# Pseudomonas aeruginosa Stringent starvation protein B (sspB)

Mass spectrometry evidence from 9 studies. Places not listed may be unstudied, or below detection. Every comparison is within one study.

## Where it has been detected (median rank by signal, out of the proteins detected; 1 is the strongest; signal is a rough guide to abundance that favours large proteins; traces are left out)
- cultured cells [#1200 of 2800 (8 studies, middle half 1000 to 1600)]
- intracellular in epithelial cells (Pseudomonas aeruginosa with Homo sapiens) [#2100 of 4200 (1 study)]

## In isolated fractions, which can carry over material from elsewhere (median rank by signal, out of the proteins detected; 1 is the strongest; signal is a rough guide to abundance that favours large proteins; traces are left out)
- cultured cells, soluble fraction [#400 of 2200 (1 study)]

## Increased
- nutrient-replete growth vs 48 h nitrogen starvation, in Pseudomonas aeruginosa UCBPP-PA14 cells in MOPS minimal medium: 2.7x (n=4)